## Arabidopsis thaliana At1g29700 ((thale cress) hypothetical protein)

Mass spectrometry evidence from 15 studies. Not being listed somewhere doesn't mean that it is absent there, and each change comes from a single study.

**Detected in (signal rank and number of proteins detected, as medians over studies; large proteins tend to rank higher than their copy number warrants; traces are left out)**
- leaf | #1600 of 3100 (4 studies, 1300 to 1800)
- seedling | #2200 of 4500 (6 studies, 1100 to 3100)
- leaf epidermis | #2300 of 3700 (1 study)
- leaf epidermis (Arabidopsis thaliana with Fusarium graminearum) | #2500 of 3600 (1 study)
- whole plant | #2900 of 4500 (2 studies, 2900 to 3000)

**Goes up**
- clpc1 mutant vs wild type — seedlings of Arabidopsis thaliana Col-0 — 1.6× (n=3)
- 96 h white light vs 0 h (etiolated) — whole seedlings of Arabidopsis thaliana Col-0 grown 3 days in the dark — 7.3× (n=3)

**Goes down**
- pNHP1 line vs wild type — leaves of 28-day-old Arabidopsis thaliana plants — 2× (n=3)
- pNHP2 line vs wild type — leaves of 28-day-old Arabidopsis thaliana plants — 1.6× (n=3)
- gun1-101 clpc1 double mutant (20 days) vs wild type (11 days) — seedlings of Arabidopsis thaliana Col-0 — 2.3× (n=3)
- 150 mM NaCl for 2 days vs untreated, in Col-0 — seedlings of Arabidopsis thaliana Col-0 — 1.9× (n=3)
- proUBQ10::sfGFP-MfnG (OMY-producing) vs wild type — shoots of 14-day-old Arabidopsis thaliana seedlings grown on MS Gelzan plates — 1.7× (n=3)